ZC434.4, Ribosomal RNA-processing protein 7 homolog, Caenorhabditis elegans

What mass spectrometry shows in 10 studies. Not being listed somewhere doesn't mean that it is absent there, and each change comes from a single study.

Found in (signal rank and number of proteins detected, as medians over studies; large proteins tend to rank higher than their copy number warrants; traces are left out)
gonad; rank 1500 of 2500 (1 study)
L4 larva; rank 2800 of 6000 (1 study)
whole body; rank 3000 of 5200 (4 studies, 2600 to 3300)
young adult; rank 3100 of 5200 (2 studies, 3000 to 3300)
whole animal; rank 3400 of 5500 (2 studies, 3100 to 3700)

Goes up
whole adult Caenorhabditis elegans worms fed E. coli HT115 | ncl-1 RNAi vs control RNAi at adult day 2 | 1.5-fold (n=5)
whole adult Caenorhabditis elegans worms fed E. coli HT115 | ncl-1 RNAi vs control RNAi at adult day 6 | 1.8-fold (n=5)
whole adult Caenorhabditis elegans worms fed E. coli HT115 | ncl-1 RNAi vs control RNAi at adult day 12 | 2.3-fold (n=5)

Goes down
polysome fraction of Caenorhabditis elegans | GCN1 mutant vs wild type, young | 2.3-fold (n=3)
insoluble protein aggregates from Caenorhabditis elegans | day 6 vs day 0, wild type | 3-fold (n=3)
whole adult Caenorhabditis elegans worms fed E. coli HT115 | tif-1A RNAi vs control RNAi at adult day 12 | 3.2-fold (n=5)
whole adult Caenorhabditis elegans worms fed E. coli HT115 | adult day 12 vs adult day 2, both control RNAi | 1.9-fold (n=5)